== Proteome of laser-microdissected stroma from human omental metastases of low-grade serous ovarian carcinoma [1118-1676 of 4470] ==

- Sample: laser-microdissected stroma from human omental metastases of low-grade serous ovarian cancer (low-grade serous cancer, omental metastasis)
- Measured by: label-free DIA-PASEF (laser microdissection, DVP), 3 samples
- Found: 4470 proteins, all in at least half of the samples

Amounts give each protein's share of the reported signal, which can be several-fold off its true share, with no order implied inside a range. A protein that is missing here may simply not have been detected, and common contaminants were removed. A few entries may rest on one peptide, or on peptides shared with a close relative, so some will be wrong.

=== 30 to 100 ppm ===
ABHD12 (Lysophosphatidylserine lipase ABHD12); ACAT2 (Acetyl-CoA acetyltransferase, cytosolic); ACIN1 (Apoptotic chromatin condensation inducer in the nucleus); ACOT1 (Acyl-coenzyme A thioesterase 1); ACY1 (Aminoacylase-1); ADAR (Double-stranded RNA-specific adenosine deaminase); ADD1 (Alpha-adducin); ADIRF (Adipogenesis regulatory factor); AFM (Afamin); AGO1 (Protein argonaute-1); AGRN (Agrin); AHCYL1 (S-adenosylhomocysteine hydrolase-like protein 1); AHNAK2 (Protein AHNAK2); AIDA (Axin interactor, dorsalization-associated protein); AIFM1 (Apoptosis-inducing factor 1, mitochondrial); AIP (AH receptor-interacting protein); ALDH1L2 (Mitochondrial 10-formyltetrahydrofolate dehydrogenase); ALDH6A1 (Methylmalonate-semialdehyde/malonate-semialdehyde dehydrogenase [acylating], mitochondrial); ALDOC (Fructose-bisphosphate aldolase C); ALKBH7 (Alpha-ketoglutarate-dependent dioxygenase alkB homolog 7, mitochondrial); ANK2 (Ankyrin-2); ANKFY1 (Rabankyrin-5); ANKRD24 (Ankyrin repeat domain-containing protein 24); ANTXR1 (Anthrax toxin receptor 1); AP1B1 (AP-1 complex subunit beta-1); AP1G1 (AP-1 complex subunit gamma-1); AP1M1 (AP-1 complex subunit mu-1); AP2A2 (AP-2 complex subunit alpha-2); AP3D1 (AP-3 complex subunit delta-1).
AP3S1 (AP-3 complex subunit sigma-1); API5 (Apoptosis inhibitor 5); APLP1 (Amyloid beta precursor like protein 1); APOC1 (Apolipoprotein C-I); APOL2 (Apolipoprotein L2); APOL4 (Apolipoprotein L4); APP (Amyloid-beta precursor protein); ARAP1 (Arf-GAP with Rho-GAP domain, ANK repeat and PH domain-containing protein 1); ARF5 (ADP-ribosylation factor 5); ARFGAP3 (ADP-ribosylation factor GTPase-activating protein 3); ARG1 (Arginase-1); ARGLU1 (Arginine and glutamate-rich protein 1); ARL1 (ADP-ribosylation factor-like protein 1); ARL3 (ADP-ribosylation factor-like protein 3); ARL8B (ADP-ribosylation factor-like protein 8B); ASPN (Asporin); ATP5PB (ATP synthase peripheral stalk subunit b, mitochondrial); ATP5PD (ATP synthase peripheral stalk subunit d, mitochondrial); ATP6V0D1 (V-type proton ATPase subunit d 1); ATP6V1E1 (V-type proton ATPase subunit E 1); ATXN2L (Ataxin-2-like protein); AZU1 (Azurocidin); BAX (Apoptosis regulator BAX); BCAS2 (Pre-mRNA-splicing factor SPF27); BCLAF1 (Bcl-2-associated transcription factor 1); BEST1 (Bestrophin-1); BICDL1 (BICD family-like cargo adapter 1); BLM (RecQ-like DNA helicase BLM); BST1 (ADP-ribosyl cyclase/cyclic ADP-ribose hydrolase 2).
C11orf68 (UPF0696 protein C11orf68); C1QTNF3 (Complement C1q tumor necrosis factor-related protein 3); C2 (Complement C2); C6 (Complement component C6); C7 (Complement component C7); C8A (Complement component C8 alpha chain); CAD (Multifunctional protein CAD); CAMK2D (Calcium/calmodulin-dependent protein kinase type II subunit delta); CARHSP1 (Calcium-regulated heat-stable protein 1); CASK (Peripheral plasma membrane protein CASK); CBFB (Core-binding factor subunit beta); CBX3 (Chromobox protein homolog 3); CCAR1 (Cell division cycle and apoptosis regulator protein 1); CCDC154 (Coiled-coil domain-containing protein 154); CCDC6 (Coiled-coil domain-containing protein 6); CCDC7 (Coiled-coil domain-containing protein 7); CD1D (Antigen-presenting glycoprotein CD1d); CD44 (CD44 antigen); CD47 (Leukocyte surface antigen CD47); CD55 (Complement decay-accelerating factor); CDC42EP1 (Cdc42 effector protein 1); CDV3 (Protein CDV3 homolog); CEP250 (Centrosome-associated protein CEP250); CFH (Complement factor H); CFI (Complement factor I); CHCHD3 (MICOS complex subunit MIC19); CHGA (Chromogranin-A); CHL1 (Neural cell adhesion molecule L1-like protein); CHMP6 (Charged multivesicular body protein 6).
CIRBP (Cold-inducible RNA-binding protein); CIT (Citron Rho-interacting kinase); CLSTN1 (Calsyntenin-1); CLTB (Clathrin light chain B); CMBL (Carboxymethylenebutenolidase homolog); CMPK1 (UMP-CMP kinase); CNOT3 (CCR4-NOT transcription complex subunit 3); COL5A3 (Collagen alpha-3(V) chain); COLEC12 (Collectin-12); COLGALT2 (Procollagen galactosyltransferase 2); COPE (Coatomer subunit epsilon); COPS4 (COP9 signalosome complex subunit 4); COPZ2 (Coatomer subunit zeta-2); CORO7 (Coronin-7); COX6B1 (Cytochrome c oxidase subunit 6B1); CPQ (Carboxypeptidase Q); CPVL (Probable serine carboxypeptidase CPVL); CPXM1 (Probable carboxypeptidase X1); CREBZF (CREB/ATF bZIP transcription factor); CRK (Adapter molecule crk); CROCC (Rootletin); CRTAC1 (Cartilage acidic protein 1); CSK (Tyrosine-protein kinase CSK); CSNK2A1 (Casein kinase II subunit alpha); CST3 (Cystatin-C); CTSG (Cathepsin G); CUTA (Protein CutA); CYB5R1 (NADH-cytochrome b5 reductase 1); CYCS (Cytochrome c).
CYP2D7/CYP2D6 (Cytochrome P450 2D7); CYRIB (CYFIP-related Rac1 interactor B); DAG1 (Dystroglycan 1); DAPK3 (Death-associated protein kinase 3); DBN1 (Drebrin); DCTN1 (Dynactin subunit 1); DCTN3 (Dynactin subunit 3); DDAH1 (N(G),N(G)-dimethylarginine dimethylaminohydrolase 1); DDRGK1 (DDRGK domain-containing protein 1); DDX23 (Probable ATP-dependent RNA helicase DDX23); DDX46 (Probable ATP-dependent RNA helicase DDX46); DDX6 (Probable ATP-dependent RNA helicase DDX6); DEK (Protein DEK); DENR (Density-regulated protein); DKC1 (H/ACA ribonucleoprotein complex subunit DKC1); DNAH9 (Dynein axonemal heavy chain 9); DNAJA2 (DnaJ homolog subfamily A member 2); DNM1L (Dynamin-1-like protein); DNM3 (Dynamin-3); DNPEP (Aspartyl aminopeptidase); DPM1 (Dolichol-phosphate mannosyltransferase subunit 1); DPM3 (Dolichol-phosphate mannosyltransferase subunit 3); DPP7 (Dipeptidyl peptidase 2); DPY19L1 (Isoform of Q2PZI1, Probable C-mannosyltransferase DPY19L1); DPYD (Dihydropyrimidine dehydrogenase [NADP(+)]); DPYSL4 (Dihydropyrimidinase-related protein 4); DSP (Desmoplakin); DTYMK (Thymidylate kinase); DUS3L (tRNA-dihydrouridine(47) synthase [NAD(P)(+)]-like).
DUSP23 (Dual specificity protein phosphatase 23); DYNC1I2 (Cytoplasmic dynein 1 intermediate chain 2); DYNLL1/DYNLL2 (Dynein light chain 1, cytoplasmic); DYNLRB1 (Dynein light chain roadblock-type 1); ECHDC1 (Ethylmalonyl-CoA decarboxylase); EEA1 (Early endosome antigen 1); EFEMP2 (EGF-containing fibulin-like extracellular matrix protein 2); EFHD2 (EF-hand domain-containing protein D2); EIF2S2 (Eukaryotic translation initiation factor 2 subunit 2); EIF2S3 (Eukaryotic translation initiation factor 2 subunit 3); EIF3B (Eukaryotic translation initiation factor 3 subunit B); EIF3C (Eukaryotic translation initiation factor 3 subunit C); EIF3D (Eukaryotic translation initiation factor 3 subunit D); EIF3F (Eukaryotic translation initiation factor 3 subunit F); EIF3G (Eukaryotic translation initiation factor 3 subunit G); EIF3H (Eukaryotic translation initiation factor 3 subunit H); EIF3I (Eukaryotic translation initiation factor 3 subunit I); EIF3J (Eukaryotic translation initiation factor 3 subunit J); EIF3K (Eukaryotic translation initiation factor 3 subunit K); EIF3L (Eukaryotic translation initiation factor 3 subunit L); EIF4H (Eukaryotic translation initiation factor 4H); EIF5 (Eukaryotic translation initiation factor 5); EIF6 (Eukaryotic translation initiation factor 6); ELANE (Neutrophil elastase); ELMO2 (Engulfment and cell motility protein 2); ELOB (Elongin-B); EML4 (Echinoderm microtubule-associated protein-like 4); ENAH (Protein enabled homolog); ENDOD1 (Endonuclease domain-containing 1 protein).
ENPP1 (Ectonucleotide pyrophosphatase/phosphodiesterase family member 1); EPB41L3 (Band 4.1-like protein 3); EPS15L1 (Epidermal growth factor receptor substrate 15-like 1); ERAP1 (Endoplasmic reticulum aminopeptidase 1); ETF1 (Eukaryotic peptide chain release factor subunit 1); EWSR1 (RNA-binding protein EWS); F11 (Coagulation factor XI); FABP3 (Fatty acid-binding protein, heart); FAM120A (Constitutive coactivator of PPAR-gamma-like protein 1); FARP1 (FERM, ARHGEF and pleckstrin domain-containing protein 1); FARSB (Phenylalanine--tRNA ligase beta subunit); FASN (Fatty acid synthase); FBLL1 (RNA 2'-O-methyltransferase FBLL1); FBLN5 (Fibulin-5); FBN2 (Fibrillin-2); FCGBP (IgGFc-binding protein); FDXR (NADPH:adrenodoxin oxidoreductase, mitochondrial); FH (Fumarate hydratase, mitochondrial); FKBP1A (Peptidyl-prolyl cis-trans isomerase FKBP1A); FLOT1 (Flotillin-1); FLOT2 (Flotillin-2); FZD1 (Frizzled-1); GAA (Lysosomal alpha-glucosidase); GALM (Galactose mutarotase); GBF1 (Golgi-specific brefeldin A-resistance guanine nucleotide exchange factor 1); GBP1 (Guanylate-binding protein 1); GCC2 (GRIP and coiled-coil domain-containing protein 2); GCN1 (Stalled ribosome sensor GCN1); GFPT1 (Glutamine--fructose-6-phosphate aminotransferase [isomerizing] 1).
GIT2 (ARF GTPase-activating protein GIT2); GMPPA (Mannose-1-phosphate guanylyltransferase regulatory subunit alpha); GMPPB (Mannose-1-phosphate guanylyltransferase catalytic subunit beta); GMPS (GMP synthase [glutamine-hydrolyzing]); GNAS (Guanine nucleotide-binding protein G(s) subunit alpha isoforms XLas); GNPDA1 (Glucosamine-6-phosphate deaminase 1); GOLGB1 (Golgin subfamily B member 1); GOLM2 (Protein GOLM2); GORASP2 (Golgi reassembly-stacking protein 2); GPS1 (COP9 signalosome complex subunit 1); GRHPR (Glyoxylate reductase/hydroxypyruvate reductase); GSPT1 (Eukaryotic peptide chain release factor GTP-binding subunit ERF3A); GSR (Glutathione reductase, mitochondrial); GSTM1 (Glutathione S-transferase Mu 1); GSTT1 (Glutathione S-transferase theta-1); H6PD (GDH/6PGL endoplasmic bifunctional protein); HADH (Hydroxyacyl-coenzyme A dehydrogenase, mitochondrial); HBD (Hemoglobin subunit delta); HDAC1/HDAC2 (Histone deacetylase 1); HEBP1 (Heme-binding protein 1); HINT1 (Adenosine 5'-monophosphoramidase HINT1); HLA-DPB1 (HLA class II histocompatibility antigen, DP beta 1 chain); HLA-DQB1 (HLA class II histocompatibility antigen, DQ beta 1 chain); HLA-DRA (HLA class II histocompatibility antigen, DR alpha chain); HMCN1 (Hemicentin-1); HMGN4 (High mobility group nucleosome-binding domain-containing protein 4); HNRNPAB (Heterogeneous nuclear ribonucleoprotein A/B); HNRNPH3 (Heterogeneous nuclear ribonucleoprotein H3); HNRNPUL1 (Heterogeneous nuclear ribonucleoprotein U-like protein 1).
HSD17B12 (Very-long-chain 3-oxoacyl-CoA reductase); HSD17B4 (Peroxisomal multifunctional enzyme type 2); HSDL2 (Hydroxysteroid dehydrogenase-like protein 2); HSPA12A (Heat shock 70 kDa protein 12A); HSPA4 (Heat shock 70 kDa protein 4); HSPB6 (Heat shock protein beta-6); HSPH1 (Heat shock protein 105 kDa); IAH1 (Isoamyl acetate-hydrolyzing esterase 1 homolog); IFI16 (Gamma-interferon-inducible protein 16); IGFALS (Insulin-like growth factor-binding protein complex acid labile subunit); IGFBP6 (Insulin-like growth factor-binding protein 6); IGHA2 (Immunoglobulin heavy constant alpha 2); IGHV3-49 (Immunoglobulin heavy variable 3-49); IGHV5-51 (Immunoglobulin heavy variable 5-51); IGKV1-27 (Immunoglobulin kappa variable 1-27); IGKV1-6 (Immunoglobulin kappa variable 1-6); IGKV1D-33/IGKV1-33 (Immunoglobulin kappa variable 1D-33); IGLV2-8 (Immunoglobulin lambda variable 2-8); IGLV3-9 (Immunoglobulin lambda variable 3-9); IGLV7-46 (Immunoglobulin lambda variable 7-46); IMPA1 (Inositol monophosphatase 1); IPO9 (Importin-9); ISG15 (Ubiquitin-like protein ISG15); IST1 (IST1 homolog); ITGA11 (Integrin alpha-11); ITGB2 (Integrin beta-2); IVD (Isovaleryl-CoA dehydrogenase, mitochondrial); JCHAIN (Immunoglobulin J chain); KARS1 (Lysine--tRNA ligase).
KCTD16/KCTD8 (BTB/POZ domain-containing protein KCTD16); KIF5B (Kinesin-1 heavy chain); KLC1 (Kinesin light chain 1); KPNA3 (Importin subunit alpha-4); KTN1 (Kinectin); LAMA3 (Laminin subunit alpha-3); LAMC2 (Laminin subunit gamma-2); LAMTOR1 (Ragulator complex protein LAMTOR1); LBP (Lipopolysaccharide-binding protein); LBR (Delta(14)-sterol reductase LBR); LHPP (Phospholysine phosphohistidine inorganic pyrophosphate phosphatase); LMOD1 (Leiomodin-1); LNPK (Endoplasmic reticulum junction formation protein lunapark); LONP1 (Lon protease homolog, mitochondrial); LPCAT2 (Lysophosphatidylcholine acyltransferase 2); LRPAP1 (Alpha-2-macroglobulin receptor-associated protein); LRRC15 (Leucine-rich repeat-containing protein 15); LRRC47 (Leucine-rich repeat-containing protein 47); LRRK1 (Leucine-rich repeat serine/threonine-protein kinase 1); LSM3 (U6 snRNA-associated Sm-like protein LSm3); LSM6 (U6 snRNA-associated Sm-like protein LSm6); LSM8 (U6 snRNA-associated Sm-like protein LSm8); LSP1 (Lymphocyte-specific protein 1); LTC4S (Leukotriene C4 synthase); LYPLA2 (Acyl-protein thioesterase 2); LYZ (Lysozyme C); MAGED2 (Melanoma-associated antigen D2); MAGOH/MAGOHB (Protein mago nashi homolog); MAL2 (Protein MAL2).
MANF (Mesencephalic astrocyte-derived neurotrophic factor); MAP1LC3B2/MAP1LC3B/MAP1LC3A (Microtubule-associated protein 1 light chain 3 beta 2); MAT2B (Methionine adenosyltransferase 2 subunit beta); MCU (Calcium uniporter protein, mitochondrial); ME2 (NAD-dependent malic enzyme, mitochondrial); MECP2 (Methyl-CpG-binding protein 2); MESD (LRP chaperone MESD); MFGE8 (Lactadherin); MICAL2 ([F-actin]-monooxygenase MICAL2); MMP2 (72 kDa type IV collagenase); MNDA (Myeloid cell nuclear differentiation antigen); MOB1A (MOB kinase activator 1A); MPRIP (Myosin phosphatase Rho-interacting protein); MSLN (Mesothelin); MTCH2 (Mitochondrial carrier homolog 2); MTPN (Myotrophin); MYDGF (Myeloid-derived growth factor); MYH11 (Myosin-11); MYO1B (Unconventional myosin-Ib); MYO9B (Unconventional myosin-IXb); NAMPT (Nicotinamide phosphoribosyltransferase); NAP1L1 (Nucleosome assembly protein 1-like 1); NAPRT (Nicotinate phosphoribosyltransferase); NARS1 (Asparagine--tRNA ligase, cytoplasmic); NASP (Nuclear autoantigenic sperm protein); NCAM1 (Neural cell adhesion molecule 1); NCKAP1 (Nck-associated protein 1); NCLN (BOS complex subunit NCLN); NCOA5 (Nuclear receptor coactivator 5).
NCOR1 (Nuclear receptor corepressor 1); NDUFA2 (NADH dehydrogenase [ubiquinone] 1 alpha subcomplex subunit 2); NDUFA9 (NADH dehydrogenase [ubiquinone] 1 alpha subcomplex subunit 9, mitochondrial); NDUFV1 (NADH dehydrogenase [ubiquinone] flavoprotein 1, mitochondrial); NDUFV2 (NADH dehydrogenase [ubiquinone] flavoprotein 2, mitochondrial); NIBAN2 (Protein Niban 2); NID1 (Nidogen-1); NIPSNAP2 (Protein NipSnap homolog 2); NIT2 (Omega-amidase NIT2); NNT (NAD(P) transhydrogenase, mitochondrial); NOLC1 (Nucleolar and coiled-body phosphoprotein 1); NOMO3/NOMO2 (BOS complex subunit NOMO3); NOP58 (Nucleolar protein 58); NPC2 (NPC intracellular cholesterol transporter 2); NPTN (Neuroplastin); NSFL1C (NSFL1 cofactor p47); NT5E (5'-nucleotidase); NUDT21 (Cleavage and polyadenylation specificity factor subunit 5); NXN (Nucleoredoxin); OAT (Ornithine aminotransferase, mitochondrial); OGA (Protein O-GlcNAcase); OSBP (Oxysterol-binding protein 1); PACSIN2 (Protein kinase C and casein kinase substrate in neurons protein 2); PAICS (Bifunctional phosphoribosylaminoimidazole carboxylase/phosphoribosylaminoimidazole succinocarboxamide synthetase); PAIP1 (Polyadenylate-binding protein-interacting protein 1); PAK2 (Serine/threonine-protein kinase PAK 2); PALM (Paralemmin-1); PAPSS1 (Bifunctional 3'-phosphoadenosine 5'-phosphosulfate synthase 1); PAPSS2 (Bifunctional 3'-phosphoadenosine 5'-phosphosulfate synthase 2).
PAXX (Protein PAXX); PCYT1A (Choline-phosphate cytidylyltransferase A); PDCD4 (Programmed cell death protein 4); PDCD6 (Programmed cell death protein 6); PDIA5 (Protein disulfide-isomerase A5); PDLIM2 (PDZ and LIM domain protein 2); PDXDC1 (Pyridoxal-dependent decarboxylase domain-containing protein 1); PEA15 (Astrocytic phosphoprotein PEA-15); PEF1 (Peflin); PFKL (ATP-dependent 6-phosphofructokinase, liver type); PFN2 (Profilin-2); PGLYRP2 (N-acetylmuramoyl-L-alanine amidase); PHGDH (D-3-phosphoglycerate dehydrogenase); PHLDB1 (Pleckstrin homology-like domain family B member 1); PHYKPL (5-phosphohydroxy-L-lysine phospho-lyase); PI4K2B (Phosphatidylinositol 4-kinase type 2-beta); PI4KA (Phosphatidylinositol 4-kinase alpha); PIP4K2C (Phosphatidylinositol 5-phosphate 4-kinase type-2 gamma); PITPNA (Phosphatidylinositol transfer protein alpha isoform); PLCH1 (1-phosphatidylinositol 4,5-bisphosphate phosphodiesterase eta-1); PLOD2 (Procollagen-lysine,2-oxoglutarate 5-dioxygenase 2); PLPBP (Pyridoxal phosphate homeostasis protein); PLXNB2 (Plexin-B2); PMVK (Phosphomevalonate kinase); PODN (Podocan); POGLUT3 (Protein O-glucosyltransferase 3); POLD1 (DNA polymerase delta catalytic subunit); POMGNT1 (Protein O-linked-mannose beta-1,2-N-acetylglucosaminyltransferase 1); PPA2 (Inorganic pyrophosphatase 2, mitochondrial).
PPFIBP1 (Liprin-beta-1); PPIC (Peptidyl-prolyl cis-trans isomerase C); PPM1F (Protein phosphatase 1F); PPP1CA (Serine/threonine-protein phosphatase PP1-alpha catalytic subunit); PPP1R18 (Phostensin); PPP1R7 (Protein phosphatase 1 regulatory subunit 7); PREP (Prolyl endopeptidase); PRKAA1 (5'-AMP-activated protein kinase catalytic subunit alpha-1); PRKAR1A (cAMP-dependent protein kinase type I-alpha regulatory subunit); PRKG1 (cGMP-dependent protein kinase 1); PRMT5 (Protein arginine N-methyltransferase 5); PROS1 (Vitamin K-dependent protein S); PRPF40A (Pre-mRNA-processing factor 40 homolog A); PRPF8 (Pre-mRNA-processing-splicing factor 8); PSMA6 (Proteasome subunit alpha type-6); PSMB10 (Proteasome subunit beta type-10); PSMB5 (Proteasome subunit beta type-5); PSMB7 (Proteasome subunit beta type-7); PSMB8 (Proteasome subunit beta type-8); PSMD1 (26S proteasome non-ATPase regulatory subunit 1); PSMD3 (26S proteasome non-ATPase regulatory subunit 3); PSMD6 (26S proteasome non-ATPase regulatory subunit 6); PSMD8 (26S proteasome non-ATPase regulatory subunit 8); PSMD9 (26S proteasome non-ATPase regulatory subunit 9); PTBP3 (Polypyrimidine tract-binding protein 3); PTGDS (Prostaglandin-H2 D-isomerase); PTGES3 (Prostaglandin E synthase 3); PTPA (Serine/threonine-protein phosphatase 2A activator); PUF60 (Poly(U)-binding-splicing factor PUF60).
PXDN (Peroxidasin homolog); PYCARD (Apoptosis-associated speck-like protein containing a CARD); PYGL (Glycogen phosphorylase, liver form); QARS1 (Glutamine--tRNA ligase); QDPR (Dihydropteridine reductase); RAB18 (Ras-related protein Rab-18); RAB1B (Ras-related protein Rab-1B); RAB2B (Ras-related protein Rab-2B); RAB5A (Ras-related protein Rab-5A); RAD50 (DNA repair protein RAD50); RANBP1 (Ran-specific GTPase-activating protein); RAP2B (Ras-related protein Rap-2b); RBBP4 (Histone-binding protein RBBP4); RBM25 (RNA-binding protein 25); RBM3 (RNA-binding protein 3); RCC1 (Regulator of chromosome condensation); RELA (Transcription factor p65); REXO2 (Oligoribonuclease, mitochondrial); RHEB (GTP-binding protein Rheb); RIC8A (Chaperone Ric-8A); RO60 (RNA-binding protein RO60); RPL29 (Large ribosomal subunit protein eL29); RPL36 (Large ribosomal subunit protein eL36); RPL36A (Large ribosomal subunit protein eL42); RPL39/RPL39P5 (Large ribosomal subunit protein eL39); RPS12 (Small ribosomal subunit protein eS12); RPS24 (Small ribosomal subunit protein eS24); RPS27 (Small ribosomal subunit protein eS27); RRS1 (Ribosome biogenesis regulatory protein homolog).
RTN3 (Reticulon-3); RTRAF (RNA transcription, translation and transport factor protein); S100A9 (Protein S100-A9); SAMD12 (Isoform of Q8N8I0, Sterile alpha motif domain-containing protein 12); SAR1B (Small COPII coat GTPase SAR1B); SART3 (Spliceosome associated factor 3, U4/U6 recycling protein); SBDS (Ribosome maturation protein SBDS); SCCPDH (Saccharopine dehydrogenase-like oxidoreductase); SCG5 (Neuroendocrine protein 7B2); SCYL1 (N-terminal kinase-like protein); SDC1 (Syndecan-1); SDHA (Succinate dehydrogenase [ubiquinone] flavoprotein subunit, mitochondrial); SEC23IP (SEC23-interacting protein); SEC61A1 (Protein transport protein Sec61 subunit alpha isoform 1); SERPINA4 (Kallistatin); SERPINB9 (Serpin B9); SERPINF2 (Alpha-2-antiplasmin); SF1 (Splicing factor 1); SF3A1 (Splicing factor 3A subunit 1); SF3B1 (Splicing factor 3B subunit 1); SF3B2 (Splicing factor 3B subunit 2); SF3B3 (Splicing factor 3B subunit 3); SFRP2 (Secreted frizzled-related protein 2); SH3GLB1 (Endophilin-B1); SKP1 (S-phase kinase-associated protein 1); SLC25A1 (Tricarboxylate transport protein, mitochondrial); SLC25A12 (Electrogenic aspartate/glutamate antiporter SLC25A12, mitochondrial); SLC25A5 (ADP/ATP translocase 2); SLC35E2B/SLC35E2A (Solute carrier family 35 member E2B).
SMAP1 (Stromal membrane-associated protein 1); SMTN (Smoothelin); SMU1 (WD40 repeat-containing protein SMU1); SNRNP200 (U5 small nuclear ribonucleoprotein 200 kDa helicase); SNRPA (U1 small nuclear ribonucleoprotein A); SNRPA1 (U2 small nuclear ribonucleoprotein A'); SNX12 (Sorting nexin-12); SNX18 (Sorting nexin-18); SNX27 (Sorting nexin-27); SNX6 (Sorting nexin-6); SOD3 (Extracellular superoxide dismutase [Cu-Zn]); SON (Protein SON); SORBS3 (Vinexin); SORD (Sorbitol dehydrogenase); SP100 (Nuclear autoantigen Sp-100); SPCS1 (Signal peptidase complex subunit 1); SPCS3 (Signal peptidase complex subunit 3); SPP1 (Osteopontin); SRPX (Sushi repeat-containing protein SRPX); SRRM2 (Serine/arginine repetitive matrix protein 2); SRRT (Serrate RNA effector molecule homolog); SRSF1 (Serine/arginine-rich splicing factor 1); SSRP1 (FACT complex subunit SSRP1); STING1 (Stimulator of interferon genes protein); STOML2 (Stomatin-like protein 2, mitochondrial); STT3B (Dolichyl-diphosphooligosaccharide--protein glycosyltransferase subunit STT3B); STX7 (Syntaxin-7); SUN2 (SUN domain-containing protein 2); SYNE1 (Nesprin-1).
SYNE2 (Nesprin-2); TAP2 (Antigen peptide transporter 2); TBC1D15 (TBC1 domain family member 15); TBCB (Tubulin-folding cofactor B); TBCC (Tubulin-specific chaperone C); TCEA1 (Transcription elongation factor A protein 1); TCERG1 (Transcription elongation regulator 1); TES (Testin); THBS3 (Thrombospondin-3); THRAP3 (Thyroid hormone receptor-associated protein 3); THUMPD1 (THUMP domain-containing protein 1); TJP1 (Tight junction protein 1); TK2 (Thymidine kinase 2, mitochondrial); TLE5 (TLE family member 5); TM9SF4 (Transmembrane 9 superfamily member 4); TMA7 (Translation machinery-associated protein 7); TMED2 (Transmembrane emp24 domain-containing protein 2); TMEM119 (Transmembrane protein 119); TMEM33 (Transmembrane protein 33); TMOD3 (Tropomodulin-3); TMX1 (Thioredoxin-related transmembrane protein 1); TMX3 (Protein disulfide-isomerase TMX3); TMX4 (Thioredoxin-related transmembrane protein 4); TNPO1 (Transportin-1); TNRC18 (Trinucleotide repeat-containing gene 18 protein); TNS1 (Tensin-1); TNXB (Tenascin-X); TOP1 (DNA topoisomerase 1); TOR1AIP1 (Torsin-1A-interacting protein 1).
TPR (Nucleoprotein TPR); TPT1 (Translationally-controlled tumor protein); TRAPPC3 (Trafficking protein particle complex subunit 3); TRIR (Telomerase RNA component interacting RNase); TSN (Translin); TSTD1 (Thiosulfate:glutathione sulfurtransferase); TUBB3 (Tubulin beta-3 chain); TUBG1/TUBG2 (Tubulin gamma-1 chain); TWF2 (Twinfilin-2); TXNDC12 (Thioredoxin domain-containing protein 12); UAP1L1 (UDP-N-acetylhexosamine pyrophosphorylase-like protein 1); UBE2I (SUMO-conjugating enzyme UBC9); UBE2L3 (Ubiquitin-conjugating enzyme E2 L3); UBE2M (NEDD8-conjugating enzyme Ubc12); UFC1 (Ubiquitin-fold modifier-conjugating enzyme 1); UFD1 (Ubiquitin recognition factor in ER-associated degradation protein 1); UFL1 (E3 UFM1-protein ligase 1); UFM1 (Ubiquitin-fold modifier 1); UGGT1 (UDP-glucose:glycoprotein glucosyltransferase 1); UPF1 (Regulator of nonsense transcripts 1); UQCRC2 (Cytochrome b-c1 complex subunit 2, mitochondrial); URI1 (Unconventional prefoldin RPB5 interactor 1); USP5 (Ubiquitin carboxyl-terminal hydrolase 5); UTRN (Utrophin); UVRAG (UV radiation resistance-associated gene protein); VAPB (Vesicle-associated membrane protein-associated protein B/C); VPS36 (Vacuolar protein-sorting-associated protein 36); VPS4B (Vacuolar protein sorting-associated protein 4B); VTA1 (Vacuolar protein sorting-associated protein VTA1 homolog).
WARS1 (Tryptophan--tRNA ligase, cytoplasmic); WASH3P/WASH2P (Putative WAS protein family homolog 3); WIPF1 (WAS/WASL-interacting protein family member 1); XPO1 (Exportin-1); YBX3 (Y-box-binding protein 3); YES1 (Tyrosine-protein kinase Yes); ZC3HAV1 (Zinc finger CCCH-type antiviral protein 1); ZFYVE27 (Protrudin).